# ALDH4A1, Multifunctional fusion protein in Callithrix jacchus [F7AGU5]

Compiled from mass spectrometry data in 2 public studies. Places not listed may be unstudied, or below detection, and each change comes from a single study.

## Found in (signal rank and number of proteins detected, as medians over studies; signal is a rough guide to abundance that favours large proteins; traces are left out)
- testicular peritubular cells | #840 of 2200 (1 study)
- testis | #1600 of 2500 (1 study)

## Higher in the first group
- bleomycin (25 µg/ml, 24 h, analysed after 10 days) vs DMSO vehicle, in immortalized marmoset testicular peritubular cells (iMKTPC) in culture: 1.5x (n=4)